**Negative elongation factor E (NELFE), Gallus gallus**

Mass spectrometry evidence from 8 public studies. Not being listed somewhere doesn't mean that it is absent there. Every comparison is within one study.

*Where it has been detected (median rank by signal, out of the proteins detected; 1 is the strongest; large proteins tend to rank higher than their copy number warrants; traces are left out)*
  bursa of Fabricius (Gallus gallus with Reticuloendotheliosis virus) — no. 1800 of 5600 (1 study)
  chondrogenic micromass culture — no. 2500 of 5900 (1 study)
  midbrain — no. 2700 of 5800 (1 study)
  DT40 cells — no. 2600 of 4100 (1 study)
  liver — no. 3400 of 5300 (1 study)
  brain — no. 4400 of 6300 (1 study)

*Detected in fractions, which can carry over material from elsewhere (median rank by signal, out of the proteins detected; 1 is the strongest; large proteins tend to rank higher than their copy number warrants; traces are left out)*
  DT40 cells, chromatin — no. 920 of 4200 (1 study)

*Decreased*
  day 6 vs day 1 of chondrogenic culture, in chondrogenic micromass cultures from chicken embryonic limb bud chondroprogenitor cells: 3x (n=3)

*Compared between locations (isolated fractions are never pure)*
  migrasomes (collagen) vs cell body, in Gallus gallus embryo cells: 1.5x lower (n=3)
  migrasomes (trypsin) vs cell body, in Gallus gallus embryo cells: 1.7x lower (n=2)

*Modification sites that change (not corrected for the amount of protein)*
  S196 phosphorylation (A0A3Q2UGX9): diapause (cold storage at 16 °C for about a week) vs fresh, in chicken embryos (blastoderm): 1.3x lower (n=3)
  S196 phosphorylation (A0A3Q2UGX9): 4 h incubation at 37.8 °C vs diapause, in chicken embryos (blastoderm): 2.2x higher (n=3)